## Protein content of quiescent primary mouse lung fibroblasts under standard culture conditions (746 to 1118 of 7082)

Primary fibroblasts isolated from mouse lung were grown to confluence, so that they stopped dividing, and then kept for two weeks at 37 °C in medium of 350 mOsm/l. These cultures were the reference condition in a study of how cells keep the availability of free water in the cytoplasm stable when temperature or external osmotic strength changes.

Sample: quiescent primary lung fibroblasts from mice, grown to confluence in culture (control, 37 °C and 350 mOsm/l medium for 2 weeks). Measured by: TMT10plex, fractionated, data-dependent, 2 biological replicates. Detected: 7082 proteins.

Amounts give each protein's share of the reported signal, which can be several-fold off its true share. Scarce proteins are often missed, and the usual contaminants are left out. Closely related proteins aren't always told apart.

gene,protein_id,name,share (ppm)
Akr1b1,P45376,Aldo-keto reductase family 1 member B1,300
Puf60,Q3UEB3,Poly(U)-binding-splicing factor PUF60,300
Myo18a,Q9JMH9,Unconventional myosin-XVIIIa,300
Sec13,Q9D1M0,Protein SEC13 homolog,300
Ufl1,Q8CCJ3,E3 UFM1-protein ligase 1,300
Psip1,Q99JF8,PC4 and SFRS1-interacting protein,300
Rnf213,E9Q555,E3 ubiquitin-protein ligase RNF213,300
Fkbp9,Q9Z247,Peptidyl-prolyl cis-trans isomerase FKBP9,300
Erlin2,Q8BFZ9,Erlin-2,300
Mif,P34884,Macrophage migration inhibitory factor,300
Tbc1d15,Q9CXF4,TBC1 domain family member 15,300
Gorasp2,Q99JX3,Golgi reassembly-stacking protein 2,300
H2ax,P27661,Histone H2AX,300
Tmed9,Q99KF1,Transmembrane emp24 domain-containing protein 9,300
Strap,Q9Z1Z2,Serine-threonine kinase receptor-associated protein,300
Ipo7,Q9EPL8,Importin-7,300
Ddost,O54734,Dolichyl-diphosphooligosaccharide--protein glycosyltransferase 48 kDa subunit,300
Asah1,Q9WV54,Acid ceramidase,300
Ikbip,Q9DBZ1,Inhibitor of nuclear factor kappa-B kinase-interacting protein,300
Zyx,Q62523,Zyxin,300
Sec16a,E9QAT4,Protein transport protein Sec16A,300
Pfas,Q5SUR0,Phosphoribosylformylglycinamidine synthase,290
Pdlim1,O70400,PDZ and LIM domain protein 1,290
Gbf1,Q6A099,Golgi-specific brefeldin A-resistance guanine nucleotide exchange factor 1,290
Aimp2,Q8R010,Aminoacyl tRNA synthase complex-interacting multifunctional protein 2,290
Scfd1,Q8BRF7,Sec1 family domain-containing protein 1,290
Srpra,Q9DBG7,Signal recognition particle receptor subunit alpha,290
Pitpna,P53810,Phosphatidylinositol transfer protein alpha isoform,290
Adss2,P46664,Adenylosuccinate synthetase isozyme 2,290
Etfdh,Q921G7,"Electron transfer flavoprotein-ubiquinone oxidoreductase, mitochondrial",290
Ilvbl,Q8BU33,2-hydroxyacyl-CoA lyase 2,290
Rangap1,P46061,Ran GTPase-activating protein 1,290
Acadl,P51174,"Long-chain specific acyl-CoA dehydrogenase, mitochondrial",290
Atp6v1c1,Q9Z1G3,V-type proton ATPase subunit C 1,290
Asl,Q91YI0,Argininosuccinate lyase,290
Lamb2,Q61292,Laminin subunit beta-2,290
Rbm39,Q8VH51,RNA-binding protein 39,290
Pgrmc1,O55022,Membrane-associated progesterone receptor component 1,290
Idh3b,Q91VA7,Isocitrate dehydrogenase,290
Glrx3,Q9CQM9,Glutaredoxin-3,290
Inf2,Q0GNC1,Inverted formin-2,290
Sart3,Q9JLI8,"Spliceosome associated factor 3, U4/U6 recycling protein",290
Idh3a,Q9D6R2,"Isocitrate dehydrogenase [NAD] subunit alpha, mitochondrial",290
Uqcrc1,Q9CZ13,"Cytochrome b-c1 complex subunit 1, mitochondrial",290
Tomm70,Q9CZW5,Mitochondrial import receptor subunit TOM70,290
Ttll12,Q3UDE2,Tubulin--tyrosine ligase-like protein 12,290
Sdhb,Q9CQA3,"Succinate dehydrogenase [ubiquinone] iron-sulfur subunit, mitochondrial",290
Tpd52,E9PUA7,Tumor protein D52,290
Egfr,Q01279,Epidermal growth factor receptor,280
Abce1,P61222,ATP-binding cassette sub-family E member 1,280
Hook3,Q8BUK6,Protein Hook homolog 3,280
Ptk7,Q8BKG3,Inactive tyrosine-protein kinase 7,280
Cops2,P61202,COP9 signalosome complex subunit 2,280
Galk1,Q9R0N0,Galactokinase,280
Snx5,Q9D8U8,Sorting nexin-5,280
Ccdc47,Q9D024,PAT complex subunit CCDC47,280
Rab18,P35293,Ras-related protein Rab-18,280
Nup155,Q99P88,Nuclear pore complex protein Nup155,280
Tubb6,Q922F4,Tubulin beta-6 chain,280
Pak2,Q8CIN4,Serine/threonine-protein kinase PAK 2,280
Nans,Q99J77,N-acetylneuraminate-9-phosphate synthase,280
Vapb,Q9QY76,Vesicle-associated membrane protein-associated protein B,280
Naxe,Q8K4Z3,NAD(P)H-hydrate epimerase,280
Fbln5,Q9WVH9,Fibulin-5,280
Hnrnpc,Q9Z204,Heterogeneous nuclear ribonucleoproteins C1/C2,280
Prss23,Q9D6X6,Serine protease 23,280
Prrc2c,Q3TLH4,Protein PRRC2C,280
Rplp1,P47955,Large ribosomal subunit protein P1,280
Mtpn,P62774,Myotrophin,280
Cbr1,P48758,Carbonyl reductase [NADPH] 1,280
Me2,Q99KE1,"NAD-dependent malic enzyme, mitochondrial",280
Srrt,Q99MR6,Serrate RNA effector molecule homolog,280
Ruvbl2,Q9WTM5,RuvB-like 2,280
Rps5,P97461,Small ribosomal subunit protein uS7,280
Capg,P24452,Macrophage-capping protein,280
Pfkm,P47857,"ATP-dependent 6-phosphofructokinase, muscle type",280
Top1,Q04750,DNA topoisomerase 1,280
Hspe1,Q64433,"10 kDa heat shock protein, mitochondrial",280
Psma2,P49722,Proteasome subunit alpha type-2,280
Ehd4,Q9EQP2,EH domain-containing protein 4,280
Aldh3a2,P47740,Aldehyde dehydrogenase family 3 member A2,280
Nup205,B9EJ54,Nucleoporin 205,280
Nup98,Q6PFD9,Nuclear pore complex protein Nup98-Nup96,280
Eif4a3,Q91VC3,Eukaryotic initiation factor 4A-III,270
Nudc,O35685,Nuclear migration protein nudC,270
Itgb5,O70309,Integrin beta-5,270
Gtf2i,Q3UHU8,General transcription factor II-I,270
Hnrnpa0,Q9CX86,Heterogeneous nuclear ribonucleoprotein A0,270
Nisch,Q80TM9,Nischarin,270
Inppl1,Q6P549,"Phosphatidylinositol 3,4,5-trisphosphate 5-phosphatase 2",270
Elob,P62869,Elongin-B,270
Ago2,Q8CJG0,Protein argonaute-2,270
Nsun2,Q1HFZ0,RNA cytosine C(5)-methyltransferase NSUN2,270
Col5a1,O88207,Collagen alpha-1(V) chain,270
Afg2a,Q3UMC0,ATPase family gene 2 protein homolog A,270
Prpf19,Q99KP6,Pre-mRNA-processing factor 19,270
Fkbp7,O54998,Peptidyl-prolyl cis-trans isomerase FKBP7,270
Metap2,O08663,Methionine aminopeptidase 2,270
Fxr1,Q61584,RNA-binding protein FXR1,270
Cul5,Q9D5V5,Cullin-5,270
Crk,Q64010,Adapter molecule crk,270
Rpl3,P27659,Large ribosomal subunit protein uL3,270
Psmd4,Q3ULG4,26S proteasome non-ATPase regulatory subunit 4,270
Osbp,Q3B7Z2,Oxysterol-binding protein 1,270
Mov10,P23249,Putative helicase MOV-10,270
Gnas,P63094,Guanine nucleotide-binding protein G(s) subunit alpha isoforms short,270
Cops5,O35864,COP9 signalosome complex subunit 5,270
Mcts1,Q9DB27,Malignant T-cell-amplified sequence 1,270
Snx1,Q9WV80,Sorting nexin-1,270
Ahcyl1,Q80SW1,S-adenosylhomocysteine hydrolase-like protein 1,270
Skp1,Q9WTX5,S-phase kinase-associated protein 1,270
Pgrmc2,Q80UU9,Membrane-associated progesterone receptor component 2,270
Scpep1,Q920A5,Retinoid-inducible serine carboxypeptidase,270
Ube2i,P63280,SUMO-conjugating enzyme UBC9,270
Rcc1,Q8VE37,Regulator of chromosome condensation,270
Arfip1,G5E8V9,Arfaptin-1,270
Ptpn11,P35235,Tyrosine-protein phosphatase non-receptor type 11,270
Mapre1,Q61166,Microtubule-associated protein RP/EB family member 1,270
Anxa4,P97429,Annexin A4,270
Pitpnb,Q8JZZ5,Phosphatidylinositol transfer protein beta isoform,270
Ptgs2,Q05769,Prostaglandin G/H synthase 2,270
Q91V76,Q91V76,Ester hydrolase C11orf54 homolog,260
Efemp2,Q9WVJ9,EGF-containing fibulin-like extracellular matrix protein 2,260
Nit2,Q9JHW2,Omega-amidase NIT2,260
Tardbp,Q921F2,TAR DNA-binding protein 43,260
Ube2l3,P68037,Ubiquitin-conjugating enzyme E2 L3,260
Matn2,O08746,Matrilin-2,260
Nploc4,P60670,Nuclear protein localization protein 4 homolog,260
Dock11,A2AF47,Dedicator of cytokinesis protein 11,260
Ostf1,Q62422,Osteoclast-stimulating factor 1,260
Rab14,Q91V41,Ras-related protein Rab-14,260
Bsg,P18572,Basigin,260
Eml2,Q7TNG5,Echinoderm microtubule-associated protein-like 2,260
Capza1,P47753,F-actin-capping protein subunit alpha-1,260
Ak3,Q9WTP7,"GTP:AMP phosphotransferase AK3, mitochondrial",260
Ddx19a,Q61655,ATP-dependent RNA helicase DDX19A,260
Ankrd17,Q99NH0,Ankyrin repeat domain-containing protein 17,260
Ubqln1,Q8R317,Ubiquilin-1,260
Selenbp1/Selenbp2,P17563,Methanethiol oxidase,260
Myo9b,E9PZW8,Myosin IXb,260
Rock1,P70335,Rho-associated protein kinase 1,260
Acadsb,Q9DBL1,"Short/branched chain specific acyl-CoA dehydrogenase, mitochondrial",260
Cep170,Q6A065,Centrosomal protein of 170 kDa,260
Ddx42,Q810A7,ATP-dependent RNA helicase DDX42,260
Cdh11,P55288,Cadherin-11,260
Pgm3,Q9CYR6,Phosphoacetylglucosamine mutase,260
Ppme1,Q8BVQ5,Protein phosphatase methylesterase 1,260
Cdc5l,Q6A068,Cell division cycle 5-like protein,260
Nap1l4,Q78ZA7,Nucleosome assembly protein 1-like 4,260
Gpd2,Q64521,"Glycerol-3-phosphate dehydrogenase, mitochondrial",260
Ddx23,D3Z0M9,Probable ATP-dependent RNA helicase DDX23,260
Rbbp9,O88851,Serine hydrolase RBBP9,260
Rad23b,P54728,UV excision repair protein RAD23 homolog B,260
Apeh,Q8R146,Acylamino-acid-releasing enzyme,250
Gstm1,P10649,Glutathione S-transferase Mu 1,250
Prrc1,Q3UPH1,Protein PRRC1,250
Vps4b,P46467,Vacuolar protein sorting-associated protein 4B,250
Hprt1,P00493,Hypoxanthine-guanine phosphoribosyltransferase,250
Dlg1,Q811D0,Disks large homolog 1,250
Prkar2b,P31324,cAMP-dependent protein kinase type II-beta regulatory subunit,250
Dnajc10,Q9DC23,DnaJ homolog subfamily C member 10,250
Ddx17,Q501J6,Probable ATP-dependent RNA helicase DDX17,250
Cops6,O88545,COP9 signalosome complex subunit 6,250
Tbca,P48428,Tubulin-specific chaperone A,250
Lrrfip1,Q3UZ39,Leucine-rich repeat flightless-interacting protein 1,250
Usp47,Q8BY87,Ubiquitin carboxyl-terminal hydrolase 47,250
Rrm1,P07742,Ribonucleoside-diphosphate reductase large subunit,250
Csnk2a1,Q60737,Casein kinase II subunit alpha,250
Psmd7,P26516,26S proteasome non-ATPase regulatory subunit 7,250
Sri,Q6P069,Sorcin,250
Kif13b,A0A286YCV9,Kinesin-like protein,250
Abcf1,Q6P542,ATP-binding cassette sub-family F member 1,250
Nsf,P46460,Vesicle-fusing ATPase,250
Rab2a,P53994,Ras-related protein Rab-2A,250
Pgm2,Q7TSV4,Phosphopentomutase,250
Atp6v1h,Q8BVE3,V-type proton ATPase subunit H,250
Naglu,O88325,Alpha-N-acetylglucosaminidase,250
Myo5b,P21271,Unconventional myosin-Vb,250
Pawr,Q925B0,PRKC apoptosis WT1 regulator protein,250
Uap1l1,Q3TW96,UDP-N-acetylhexosamine pyrophosphorylase-like protein 1,250
Pfdn5,Q9WU28,Prefoldin subunit 5,250
Erc1,Q99MI1,ELKS/Rab6-interacting/CAST family member 1,250
Sqor,Q9R112,"Sulfide:quinone oxidoreductase, mitochondrial",250
Ndufv1,Q91YT0,"NADH dehydrogenase [ubiquinone] flavoprotein 1, mitochondrial",250
Atp6v1e1,P50518,V-type proton ATPase subunit E 1,250
Prkcd,P28867,Protein kinase C delta type,250
Fus,P56959,RNA-binding protein FUS,250
Psmd5,Q8BJY1,26S proteasome non-ATPase regulatory subunit 5,250
Rps15a,P62245,Small ribosomal subunit protein uS8,250
Faf2,Q3TDN2,FAS-associated factor 2,250
Nup54,Q8BTS4,Nuclear pore complex protein Nup54,250
Entpd5,Q9WUZ9,Ectonucleoside triphosphate diphosphohydrolase 5,250
Adamts1,P97857,A disintegrin and metalloproteinase with thrombospondin motifs 1,250
Eif3h,Q91WK2,Eukaryotic translation initiation factor 3 subunit H,250
Ilf3,Q9Z1X4,Interleukin enhancer-binding factor 3,250
Gnai2,P08752,Guanine nucleotide-binding protein G(i) subunit alpha-2,250
Ap3d1,O54774,AP-3 complex subunit delta-1,240
Gpx1,P11352,Glutathione peroxidase 1,240
Cltb,Q6IRU5,Clathrin light chain B,240
Nceh1,Q8BLF1,Neutral cholesterol ester hydrolase 1,240
Pakap,F7AA26,Paralemmin A kinase anchor protein,240
Ap1g1,P22892,AP-1 complex subunit gamma-1,240
Ampd3,O08739,AMP deaminase 3,240
Sfxn3,Q91V61,Sideroflexin-3,240
Rpl7a,P12970,Large ribosomal subunit protein eL8,240
Csde1,Q91W50,Cold shock domain-containing protein E1,240
Ahsa1,Q8BK64,Activator of 90 kDa heat shock protein ATPase homolog 1,240
Sart1,Q9Z315,U4/U6.U5 tri-snRNP-associated protein 1,240
App,P12023,Amyloid-beta precursor protein,240
Hmgcl,P38060,"Hydroxymethylglutaryl-CoA lyase, mitochondrial",240
Gaa,P70699,Lysosomal alpha-glucosidase,240
Tomm34,Q9CYG7,Mitochondrial import receptor subunit TOM34,240
Rab5a,Q9CQD1,Ras-related protein Rab-5A,240
Lman2,Q9DBH5,Vesicular integral-membrane protein VIP36,240
Prkar1a,Q9DBC7,cAMP-dependent protein kinase type I-alpha regulatory subunit,240
Copz1,P61924,Coatomer subunit zeta-1,240
Cdh3,P10287,Cadherin-3,240
Eps8l2,Q99K30,Epidermal growth factor receptor kinase substrate 8-like protein 2,240
Txndc12,Q9CQU0,Thioredoxin domain-containing protein 12,240
Hars1,Q61035,"Histidine--tRNA ligase, cytoplasmic",240
Gatd3,Q9D172,"Glutamine amidotransferase-like class 1 domain-containing protein 3, mitochondrial",240
Uba2,Q9Z1F9,SUMO-activating enzyme subunit 2,240
Cryz,P47199,Quinone oxidoreductase,240
U2af1/U2af1l4,Q9D883,Splicing factor U2AF 35 kDa subunit,240
Skic8,Q9ERF3,Superkiller complex protein 8,240
Trim28,Q62318,Transcription intermediary factor 1-beta,240
Arhgef1,Q61210,Rho guanine nucleotide exchange factor 1,240
Cops3,O88543,COP9 signalosome complex subunit 3,240
Farp1,F8VPU2,"FERM, ARHGEF and pleckstrin domain-containing protein 1",240
Arl8a,Q8VEH3,ADP-ribosylation factor-like protein 8A,240
Bag3,Q9JLV1,BAG family molecular chaperone regulator 3,240
Ech1,O35459,"Delta(3,5)-Delta(2,4)-dienoyl-CoA isomerase, mitochondrial",240
Rps24,P62849,Small ribosomal subunit protein eS24,240
Ranbp1,P34022,Ran-specific GTPase-activating protein,240
Psmb1,O09061,Proteasome subunit beta type-1,240
Prdx3,P20108,"Thioredoxin-dependent peroxide reductase, mitochondrial",240
Akr1b8,P45377,Aldose reductase-related protein 2,240
Rnpep,Q8VCT3,Aminopeptidase B,240
Cpne1,Q8C166,Copine-1,240
Ddx21,Q9JIK5,Nucleolar RNA helicase 2,240
Sf1,Q64213,Splicing factor 1,240
Ilf2,Q9CXY6,Interleukin enhancer-binding factor 2,240
Timm44,O35857,Mitochondrial import inner membrane translocase subunit TIM44,240
Nup133,Q8R0G9,Nuclear pore complex protein Nup133,240
Pfdn2,O70591,Prefoldin subunit 2,240
Myl12b,Q3THE2,Myosin regulatory light chain 12B,240
Acbd3,Q8BMP6,Golgi resident protein GCP60,230
Nmt1,O70310,Glycylpeptide N-tetradecanoyltransferase 1,230
Cux1,P53564,Homeobox protein cut-like 1,230
Clasp1,Q80TV8,CLIP-associating protein 1,230
Cdc42,P60766,Cell division control protein 42 homolog,230
Gsk3b,Q9WV60,Glycogen synthase kinase-3 beta,230
Etfb,Q9DCW4,Electron transfer flavoprotein subunit beta,230
Prdx4,O08807,Peroxiredoxin-4,230
Lox,P28301,Protein-lysine 6-oxidase,230
Dab2,P98078,Disabled homolog 2,230
Nipsnap2,O55126,Protein NipSnap homolog 2,230
Uba3,Q8C878,NEDD8-activating enzyme E1 catalytic subunit,230
Sugt1,Q9CX34,Protein SGT1 homolog,230
Ap2m1,P84091,AP-2 complex subunit mu,230
FAM120A,Q6A0A9,Constitutive coactivator of PPAR-gamma-like protein 1,230
Ccar1,Q8CH18,Cell division cycle and apoptosis regulator protein 1,230
Birc6,O88738,Dual E2 ubiquitin-conjugating enzyme/E3 ubiquitin-protein ligase BIRC6,230
Ptges3,Q9R0Q7,Prostaglandin E synthase 3,230
Rps13,P62301,Small ribosomal subunit protein uS15,230
Dync1i2,O88487,Cytoplasmic dynein 1 intermediate chain 2,230
Rac1/Rac2/Rac3,P63001,Ras-related C3 botulinum toxin substrate 1,230
Acsf2,Q8VCW8,"Medium-chain acyl-CoA ligase ACSF2, mitochondrial",230
Wfs1,P56695,Wolframin,230
Cfh,P06909,Complement factor H,230
Snrpd2,P62317,Small nuclear ribonucleoprotein Sm D2,230
Ldlr,P35951,Low-density lipoprotein receptor,230
Ap3b1,Q9Z1T1,AP-3 complex subunit beta-1,230
Npm1,Q61937,Nucleophosmin,230
Afg3l2,Q8JZQ2,Mitochondrial inner membrane m-AAA protease component AFG3L2,230
Abi1,B7ZCU2,Abl interactor 1,230
Kank2,Q8BX02,KN motif and ankyrin repeat domain-containing protein 2,230
Psmb5,O55234,Proteasome subunit beta type-5,230
Pmpca,Q9DC61,Mitochondrial-processing peptidase subunit alpha,230
Lima1,Q9ERG0,LIM domain and actin-binding protein 1,230
Ass1,P16460,Argininosuccinate synthase,230
Aprt,P08030,Adenine phosphoribosyltransferase,230
Timp3,P39876,Metalloproteinase inhibitor 3,230
Hmox1,P14901,Heme oxygenase 1,230
Elavl1,P70372,ELAV-like protein 1,230
Ywhab,Q9CQV8,14-3-3 protein beta/alpha,230
U2af2,P26369,Splicing factor U2AF 65 kDa subunit,230
Srsf3,P84104,Serine/arginine-rich splicing factor 3,230
Ltbp4,Q8K4G1,Latent-transforming growth factor beta-binding protein 4,230
Tbl2,Q9R099,Transducin beta-like protein 2,230
Btf3,Q64152,Transcription factor BTF3,220
Psmb4,P99026,Proteasome subunit beta type-4,220
Sh3bp1,P55194,SH3 domain-binding protein 1,220
Kpna4,O35343,Importin subunit alpha-3,220
Dlst,Q9D2G2,"Dihydrolipoyllysine-residue succinyltransferase component of 2-oxoglutarate dehydrogenase complex, mitochondrial",220
Mmut,P16332,"Methylmalonyl-CoA mutase, mitochondrial",220
Eps15l1,Q60902,Epidermal growth factor receptor substrate 15-like 1,220
Farsa,Q8C0C7,Phenylalanine--tRNA ligase alpha subunit,220
Fhl2,O70433,Four and a half LIM domains protein 2,220
Ethe1,Q9DCM0,"Persulfide dioxygenase ETHE1, mitochondrial",220
Otub1,Q7TQI3,Ubiquitin thioesterase OTUB1,220
Abcd3,P55096,ATP-binding cassette sub-family D member 3,220
Psmd14,O35593,26S proteasome non-ATPase regulatory subunit 14,220
Zpr1,Q62384,Zinc finger protein ZPR1,220
Arpc3,Q9JM76,Actin-related protein 2/3 complex subunit 3,220
Eif3m,Q99JX4,Eukaryotic translation initiation factor 3 subunit M,220
Ifi204,P0DOV2,Interferon-activable protein 204,220
Snx6,Q6P8X1,Sorting nexin-6,220
Api5,O35841,Apoptosis inhibitor 5,220
Hspa2,P17156,Heat shock-related 70 kDa protein 2,220
Uchl5,Q9WUP7,Ubiquitin carboxyl-terminal hydrolase isozyme L5,220
Mydgf,Q9CPT4,Myeloid-derived growth factor,220
Pds5b,Q4VA53,Sister chromatid cohesion protein PDS5 homolog B,220
Psmb2,Q9R1P3,Proteasome subunit beta type-2,220
Sacm1l,Q9EP69,Phosphatidylinositol-3-phosphatase SAC1,220
Plaa,P27612,Phospholipase A-2-activating protein,220
Fhl1,P97447,Four and a half LIM domains protein 1,220
Cox5a,P12787,"Cytochrome c oxidase subunit 5A, mitochondrial",220
Ubap2l,Q80X50,Ubiquitin-associated protein 2-like,220
Pura,P42669,Transcriptional activator protein Pur-alpha,220
Acox1,Q9R0H0,Peroxisomal acyl-coenzyme A oxidase 1,220
Actl6a,Q9Z2N8,Actin-like protein 6A,220
Fstl1,Q62356,Follistatin-related protein 1,220
Nop58,Q6DFW4,Nucleolar protein 58,220
Eif2a,Q8BJW6,Eukaryotic translation initiation factor 2A,220
Cycs,P62897,"Cytochrome c, somatic",220
Psmb3,Q9R1P1,Proteasome subunit beta type-3,220
Rap1gds1,E9Q912,Rap1 GTPase-GDP dissociation stimulator 1,220
Plcb3,P51432,"1-phosphatidylinositol 4,5-bisphosphate phosphodiesterase beta-3",220
Rnmt,Q9D0L8,mRNA cap guanine-N(7) methyltransferase,220
Uqcrb,Q9D855,Cytochrome b-c1 complex subunit 7,220
Atxn10,P28658,Ataxin-10,220
Eif3e,P60229,Eukaryotic translation initiation factor 3 subunit E,220
Dek,Q7TNV0,Protein DEK,220
Srpx,Q9R0M3,Sushi-repeat-containing protein SRPX,220
S100a6,P14069,Protein S100-A6,220
Tmem214,Q8BM55,Transmembrane protein 214,220
Prpf6,Q91YR7,Pre-mRNA-processing factor 6,220
Uqcrc2,Q9DB77,"Cytochrome b-c1 complex subunit 2, mitochondrial",220
Ptgr1,Q91YR9,Prostaglandin reductase 1,220
Pnn,O35691,Pinin,220
Anxa7,Q07076,Annexin A7,220
Rbbp7,Q60973,Histone-binding protein RBBP7,210
Pycr2,Q922Q4,Pyrroline-5-carboxylate reductase 2,210
Luzp1,Q8R4U7,Leucine zipper protein 1,210
Lzic,Q8K3C3,Protein LZIC,210
Tm9sf2,P58021,Transmembrane 9 superfamily member 2,210
Eno3,P21550,Beta-enolase,210
Edc4,Q3UJB9,Enhancer of mRNA-decapping protein 4,210
Ankfy1,Q810B6,Rabankyrin-5,210
Eps8,Q08509,Epidermal growth factor receptor kinase substrate 8,210
Uqcrfs1,Q9CR68,"Cytochrome b-c1 complex subunit Rieske, mitochondrial",210
Prkar2a,P12367,cAMP-dependent protein kinase type II-alpha regulatory subunit,210
Pdcd6,P12815,Programmed cell death protein 6,210
Snx3,O70492,Sorting nexin-3,210
Srm,Q64674,Spermidine synthase,210
Rpl38,Q9JJI8,Large ribosomal subunit protein eL38,210
Zfr,O88532,Zinc finger RNA-binding protein,210
Ppp2r5d,Q99PC9,Serine/threonine-protein phosphatase 2A 56 kDa regulatory subunit,210
Vps13c,Q8BX70,Intermembrane lipid transfer protein VPS13C,210
Erlec1,Q8VEH8,Endoplasmic reticulum lectin 1,210
Pcbp2,Q61990,Poly(rC)-binding protein 2,210
Triobp,Q99KW3,TRIO and F-actin-binding protein,210
Eif3f,Q9DCH4,Eukaryotic translation initiation factor 3 subunit F,210
Ipo4,Q8VI75,Importin-4,210
Myo1e,E9Q634,Unconventional myosin-Ie,210
Atxn2l,Q7TQH0,Ataxin-2-like protein,210
Grn,P28798,Progranulin,210
Tsnax,Q9QZE7,Translin-associated protein X,210
Acaa1a/Acaa1b,Q921H8,"3-ketoacyl-CoA thiolase A, peroxisomal",210
Prps1,Q9D7G0,Ribose-phosphate pyrophosphokinase 1,210
Skic3,F8VPK0,Superkiller complex protein 3,210
Eci2,Q9WUR2,Enoyl-CoA delta isomerase 2,210